Cavia porcellus Aldo_ket_red domain-containing protein (AKR1A1)

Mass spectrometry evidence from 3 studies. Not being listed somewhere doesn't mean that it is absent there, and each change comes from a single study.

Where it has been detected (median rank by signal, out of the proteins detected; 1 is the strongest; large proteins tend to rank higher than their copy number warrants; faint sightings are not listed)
* choroid  rank 170 of 6700 (1 study)
* retina  rank 210 of 6600 (1 study)
* cochlea  rank 110 of 1300 (1 study)
* sclera  rank 300 of 6100 (1 study)

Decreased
* aortic constriction plus isoproterenol heart failure vs sham control, in left ventricle free wall of guinea pig hearts: 1.6x (n=4)